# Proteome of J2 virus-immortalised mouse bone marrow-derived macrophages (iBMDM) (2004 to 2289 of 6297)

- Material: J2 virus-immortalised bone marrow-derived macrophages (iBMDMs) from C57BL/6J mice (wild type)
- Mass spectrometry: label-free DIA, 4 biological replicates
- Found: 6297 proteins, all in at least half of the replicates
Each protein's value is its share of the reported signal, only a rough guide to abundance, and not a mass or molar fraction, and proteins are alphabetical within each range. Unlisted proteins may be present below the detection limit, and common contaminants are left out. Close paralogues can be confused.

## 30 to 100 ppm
- Abcb7, Iron-sulfur clusters transporter ABCB7, mitochondrial
- Acacb/Acaca, Acetyl-CoA carboxylase 2
- Acot9, Acyl-coenzyme A thioesterase 9, mitochondrial
- Acsl1, Long-chain-fatty-acid--CoA ligase 1
- Acsl5, Long-chain-fatty-acid--CoA ligase 5
- Ado, 2-aminoethanethiol dioxygenase
- Adprs, ADP-ribosylhydrolase ARH3
- Afg3l1, Mitochondrial inner membrane m-AAA protease component AFG3L1
- Agfg1, Arf-GAP domain and FG repeat-containing protein 1
- Akap1, A-kinase anchor protein 1, mitochondrial
- Akr1b8, Aldose reductase-related protein 2
- Ap1s1, AP-1 complex subunit sigma-1A
- Ap2a1, AP-2 complex subunit alpha-1
- Ap3d1, AP-3 complex subunit delta-1
- Arih1, E3 ubiquitin-protein ligase ARIH1
- Atf1/Creb1, Cyclic AMP-dependent transcription factor ATF-1
- Atg3, Ubiquitin-like-conjugating enzyme ATG3
- Aven, Cell death regulator Aven
- Bag2, BAG family molecular chaperone regulator 2
- Blnk, B-cell linker protein
- Bphl, Serine hydrolase BPHL
- Brcc3, Lys-63-specific deubiquitinase BRCC36
- Brox, BRO1 domain-containing protein BROX
- Cadm1, Cell adhesion molecule 1
- Camk1, Calcium/calmodulin-dependent protein kinase type 1
- Ccdc86, Coiled-coil domain-containing protein 86
- Ccny, Cyclin-Y
- Cd2bp2, CD2 antigen cytoplasmic tail-binding protein 2
- Cd300a, CMRF35-like molecule 8
- Cd48, CD48 antigen
- Cd84, SLAM family member 5
- Cdk11b, Cyclin-dependent kinase 11B
- Cdk18, Cyclin-dependent kinase 18
- Cenpv, Centromere protein V
- Chchd6, MICOS complex subunit Mic25
- Chmp2b, Charged multivesicular body protein 2b
- Chmp3, Charged multivesicular body protein 3
- Ckap4, Cytoskeleton-associated protein 4
- Cks2, Cyclin-dependent kinases regulatory subunit 2
- Clasp2, CLIP-associating protein 2
- Clcc1, Chloride channel CLIC-like protein 1
- Cmss1, Protein CMSS1
- Cnot1, CCR4-NOT transcription complex subunit 1
- Cnot3, CCR4-NOT transcription complex subunit 3
- Coa3, Cytochrome c oxidase assembly factor 3 homolog, mitochondrial
- Coasy, Bifunctional coenzyme A synthase
- Cpsf1, Cleavage and polyadenylation specificity factor subunit 1
- Csnk1a1, Casein kinase I isoform alpha
- Ctr9, RNA polymerase-associated protein CTR9 homolog
- Ctu2, Cytoplasmic tRNA 2-thiolation protein 2
- Cul4b, Cullin-4B
- Cybc1, Cytochrome b-245 chaperone 1
- Dctn1, Dynactin subunit 1
- Dcun1d5, DCN1-like protein 5
- Ddx52, Probable ATP-dependent RNA helicase DDX52
- Dhx30, ATP-dependent RNA helicase DHX30
- Dnajb1, DnaJ homolog subfamily B member 1
- Edc4, Enhancer of mRNA-decapping protein 4
- Eif1, Eukaryotic translation initiation factor 1
- Eif2b1, Translation initiation factor eIF2B subunit alpha
- Eif2b2, Translation initiation factor eIF2B subunit beta
- Eif3m, Eukaryotic translation initiation factor 3 subunit M
- Elac2, Zinc phosphodiesterase ELAC protein 2
- Eloa, Elongin-A
- Elp4, Elongator complex protein 4
- Emc4, ER membrane protein complex subunit 4
- Ephx1, Epoxide hydrolase 1
- Eppk1/Plec, Epiplakin
- Erap1, Endoplasmic reticulum aminopeptidase 1
- Ergic1, Endoplasmic reticulum-Golgi intermediate compartment protein 1
- Esf1, ESF1 homolog
- Evl, Ena/VASP-like protein
- Exosc2, Exosome complex component RRP4
- Faf2, FAS-associated factor 2
- Fblim1, Filamin-binding LIM protein 1
- Fcgr1, High affinity immunoglobulin gamma Fc receptor I
- Flii, Protein flightless-1 homolog
- Foxk1, Forkhead box protein K1
- Galnt7, N-acetylgalactosaminyltransferase 7
- Gcat, 2-amino-3-ketobutyrate coenzyme A ligase, mitochondrial
- Gfpt1, Glutamine--fructose-6-phosphate aminotransferase [isomerizing] 1
- Gmpr2, GMP reductase 2
- Gnl2, Nucleolar GTP-binding protein 2
- Gtf2b, Transcription initiation factor IIB
- Gtf2e1, General transcription factor IIE subunit 1
- Gtpbp1, GTP-binding protein 1
- Gys1, Glycogen [starch] synthase, muscle
- H1-1, Histone H1.1
- Hagh, Hydroxyacylglutathione hydrolase, mitochondrial
- Hgh1, Protein HGH1 homolog
- Hibch, 3-hydroxyisobutyryl-CoA hydrolase, mitochondrial
- Hip1, Huntingtin-interacting protein 1
- Hirip3, HIRA-interacting protein 3
- Htatip2, Protein HTATIP2
- Huwe1, E3 ubiquitin-protein ligase HUWE1
- Icam1, Intercellular adhesion molecule 1
- Idi1, Isopentenyl-diphosphate Delta-isomerase 1
- Ilkap, Integrin-linked kinase-associated serine/threonine phosphatase 2C
- Impa2, Inositol monophosphatase 2
- Irgm1, Immunity-related GTPase family M protein 1
- Isg15, Ubiquitin-like protein ISG15
- Iws1, Protein IWS1 homolog
- Kif5c/Kif5a/Kif5b, Kinesin heavy chain isoform 5C
- Lactb2, Endoribonuclease LACTB2
- Lage3, EKC/KEOPS complex subunit Lage3
- Lars2, Probable leucine--tRNA ligase, mitochondrial
- Las1l, Ribosomal biogenesis protein LAS1L
- Lin7c, Protein lin-7 homolog C
- Litaf, Lipopolysaccharide-induced tumor necrosis factor-alpha factor homolog
- Lnpep, Leucyl-cystinyl aminopeptidase
- LRWD1, Leucine-rich repeat and WD repeat-containing protein 1
- Lyn, Tyrosine-protein kinase Lyn
- Man2b2, Epididymis-specific alpha-mannosidase
- Map2k2, Dual specificity mitogen-activated protein kinase kinase 2
- Mapk14, Mitogen-activated protein kinase 14
- Mapkapk2, MAP kinase-activated protein kinase 2
- Mapre2, Microtubule-associated protein RP/EB family member 2
- Maz, Myc-associated zinc finger protein
- Mbd3, Methyl-CpG-binding domain protein 3
- Mcat, Malonyl-CoA-acyl carrier protein transacylase, mitochondrial
- Mettl16, RNA N(6)-adenosine-methyltransferase METTL16
- Mettl26, Methyltransferase-like 26
- Mfsd10, Major facilitator superfamily domain-containing protein 10
- Mlkl, Mixed lineage kinase domain-like protein
- Morc2a, ATPase MORC2A
- Mpc1, Mitochondrial pyruvate carrier 1
- Mrpl11, Large ribosomal subunit protein uL11m
- Mrpl19, Large ribosomal subunit protein bL19m
- Mrpl27, Large ribosomal subunit protein bL27m
- Mrpl32, Large ribosomal subunit protein bL32m
- Mrpl34, Large ribosomal subunit protein bL34m
- Mrpl48, Large ribosomal subunit protein mL48
- Mrps11, Small ribosomal subunit protein uS11m
- Mrps17, Small ribosomal subunit protein uS17m
- Mrps18a, Large ribosomal subunit protein mL66
- Mrps24, Small ribosomal subunit protein uS3m
- Mrps31, Small ribosomal subunit protein mS31
- Msra, Mitochondrial peptide methionine sulfoxide reductase
- Naga, Alpha-N-acetylgalactosaminidase
- Ncaph, Condensin complex subunit 2
- Ndufa5, NADH dehydrogenase [ubiquinone] 1 alpha subcomplex subunit 5
- Ndufaf2, NADH dehydrogenase [ubiquinone] 1 alpha subcomplex assembly factor 2
- Ndufs4, NADH dehydrogenase [ubiquinone] iron-sulfur protein 4, mitochondrial
- Nemf, Ribosome quality control complex subunit NEMF
- Nfkbib, NF-kappa-B inhibitor beta
- Nipsnap1, Protein NipSnap homolog 1
- Nisch, Nischarin
- Nle1, Notchless protein homolog 1
- Nln, Neurolysin, mitochondrial
- Nqo2, Ribosyldihydronicotinamide dehydrogenase [quinone]
- Nucb2, Nucleobindin-2
- Nufip2, FMR1-interacting protein NUFIP2
- Nup210, Nuclear pore membrane glycoprotein 210
- Nup43, Nucleoporin Nup43
- Nup62, Nuclear pore glycoprotein p62
- Oas1a, 2'-5'-oligoadenylate synthase 1A
- Ogfr, Opioid growth factor receptor
- Ogt, UDP-N-acetylglucosamine--peptide N-acetylglucosaminyltransferase 110 kDa subunit
- Os9, Protein OS-9
- Oxnad1, Oxidoreductase NAD-binding domain-containing protein 1
- P2rx4, P2X purinoceptor 4
- Pak1ip1, p21-activated protein kinase-interacting protein 1
- Pcca, Propionyl-CoA carboxylase alpha chain, mitochondrial
- Pdcd4, Programmed cell death protein 4
- Pdk3, [Pyruvate dehydrogenase (acetyl-transferring)] kinase isozyme 3, mitochondrial
- Pdlim5, PDZ and LIM domain protein 5
- Phf6, PHD finger protein 6
- Phpt1, 14 kDa phosphohistidine phosphatase
- Pitpnb, Phosphatidylinositol transfer protein beta isoform
- Pkn1, Serine/threonine-protein kinase N1
- Plod3, Multifunctional procollagen lysine hydroxylase and glycosyltransferase LH3
- Plrg1, Pleiotropic regulator 1
- Pnkp, Bifunctional polynucleotide phosphatase/kinase
- Pno1, RNA-binding protein PNO1
- Pnpo, Pyridoxine-5'-phosphate oxidase
- Poglut2, Protein O-glucosyltransferase 2
- Pold1, DNA polymerase delta catalytic subunit
- Polr1e, DNA-directed RNA polymerase I subunit RPA49
- Polr1g, DNA-directed RNA polymerase I subunit RPA34
- Polr1h, DNA-directed RNA polymerase I subunit RPA12
- Polr2f, DNA-directed RNA polymerases I, II, and III subunit RPABC2
- Pom121, Nuclear envelope pore membrane protein POM 121
- Ppif, Peptidyl-prolyl cis-trans isomerase F, mitochondrial
- Ppil2, RING-type E3 ubiquitin-protein ligase PPIL2
- Ppm1h, Protein phosphatase 1H
- Ppp1r10, Serine/threonine-protein phosphatase 1 regulatory subunit 10
- Ppp3ca, Protein phosphatase 3 catalytic subunit alpha
- Ppp6r3, Serine/threonine-protein phosphatase 6 regulatory subunit 3
- Prmt3, Protein arginine N-methyltransferase 3
- Prpf38a, Pre-mRNA-splicing factor 38A
- Prpsap1, Phosphoribosyl pyrophosphate synthase-associated protein 1
- Prrc1, Protein PRRC1
- Psmd10, 26S proteasome non-ATPase regulatory subunit 10
- Psme3ip1, PSME3-interacting protein
- Ptpn11, Tyrosine-protein phosphatase non-receptor type 11
- Ptpn7, Tyrosine-protein phosphatase non-receptor type 7
- Ptpra, Receptor-type tyrosine-protein phosphatase alpha
- Pum1, Pumilio homolog 1
- Pum2, Pumilio homolog 2
- Pwp1, Periodic tryptophan protein 1 homolog
- Rab31, Ras-related protein Rab-31
- Rabep1, Rab GTPase-binding effector protein 1
- Ramac, RNA guanine-N7 methyltransferase activating subunit
- Rbbp9, Serine hydrolase RBBP9
- Rbm10, RNA-binding protein 10
- Rbm12, RNA-binding protein 12
- Rbm22, Pre-mRNA-splicing factor RBM22
- Rbm7, RNA-binding protein 7
- Rcl1, RNA 3'-terminal phosphate cyclase-like protein
- Rel, Proto-oncogene c-Rel
- Rfc1, Replication factor C subunit 1
- Rftn1, Raftlin
- Rhot1, Mitochondrial Rho GTPase 1
- Riok2, Serine/threonine-protein kinase RIO2
- Rpa1, Replication protein A 70 kDa DNA-binding subunit
- Rpa3, Replication protein A 14 kDa subunit
- Rpf1, Ribosome production factor 1
- Rps19bp1, Active regulator of SIRT1
- Rragb/Rraga, Ras-related GTP-binding protein B
- Rwdd4, RWD domain-containing protein 4
- S100a11, Protein S100-A11
- Sacm1l, Phosphatidylinositol-3-phosphatase SAC1
- Scarb1, Scavenger receptor class B member 1
- Sec23ip, SEC23-interacting protein
- Seh1l, Nucleoporin SEH1
- Septin11, Septin-11
- Sin3a, Paired amphipathic helix protein Sin3a
- Slc25a20, Mitochondrial carnitine/acylcarnitine carrier protein
- Slc25a24, Mitochondrial adenyl nucleotide antiporter SLC25A24
- Slc29a1, Equilibrative nucleoside transporter 1
- Slc37a2, Glucose-6-phosphate exchanger SLC37A2
- Slx9, Ribosome biogenesis protein SLX9 homolog
- Smarce1, SWI/SNF-related matrix-associated actin-dependent regulator of chromatin subfamily E member 1
- Sms, Spermine synthase
- Smyd5, Protein-lysine N-trimethyltransferase SMYD5
- Snrnp40, U5 small nuclear ribonucleoprotein 40 kDa protein
- Snrpc, U1 small nuclear ribonucleoprotein C
- Snx6, Sorting nexin-6
- Spg21, Maspardin
- Srp14, Signal recognition particle 14 kDa protein
- Srpra, Signal recognition particle receptor subunit alpha
- Stat1, Signal transducer and activator of transcription 1
- Sts, Steryl-sulfatase
- Stx4, Syntaxin-4
- Sun2, SUN domain-containing protein 2
- Supt6h, Transcription elongation factor SPT6
- Tex10, Testis-expressed protein 10
- Thoc2, THO complex subunit 2
- Tmem109, Voltage-gated monoatomic cation channel TMEM109
- Tmem11, Transmembrane protein 11, mitochondrial
- Tmem14c, Transmembrane protein 14C
- Tmem19, Transmembrane protein 19
- Tmem214, Transmembrane protein 214
- Tmem230, Transmembrane protein 230
- Tmem43, Transmembrane protein 43
- Tmlhe, Trimethyllysine dioxygenase, mitochondrial
- Tmsb4x, Thymosin beta-4
- Tomm22, Mitochondrial import receptor subunit TOM22 homolog
- Tp53bp1, TP53-binding protein 1
- Tpd52, Tumor protein D52
- Tpm4, Tropomyosin alpha-4 chain
- Trip13, Pachytene checkpoint protein 2 homolog
- Trmt1, tRNA (guanine(26)-N(2))-dimethyltransferase
- Ttc27, Tetratricopeptide repeat protein 27
- Ttll12, Tubulin--tyrosine ligase-like protein 12
- Ube2l6, Ubiquitin/ISG15-conjugating enzyme E2 L6
- Ube4b, Ubiquitin conjugation factor E4 B
- Ufl1, E3 UFM1-protein ligase 1
- Usp9x, Ubiquitin carboxyl-terminal hydrolase 9X
- Utp20, Small subunit processome component 20 homolog
- Utp4, U3 small nucleolar RNA-associated protein 4 homolog
- Vma12, Vacuolar ATPase assembly protein VMA12
- Vps18, Vacuolar protein sorting-associated protein 18 homolog
- Vps39, Vam6/Vps39-like protein
- Vps4a, Vacuolar protein sorting-associated protein 4A
- Washc4, WASH complex subunit 4
- Wdr3, WD repeat-containing protein 3
- Wdr5, WD repeat-containing protein 5
- Wdr55, WD repeat-containing protein 55
- Wdr82, WD repeat-containing protein 82
- Wiz, Protein Wiz
- Xpot, Exportin-T
- Ykt6, Synaptobrevin homolog YKT6
- Zbtb8os, Protein archease
- Zc3hc1, Zinc finger C3HC-type protein 1
- Zfyve19, Abscission/NoCut checkpoint regulator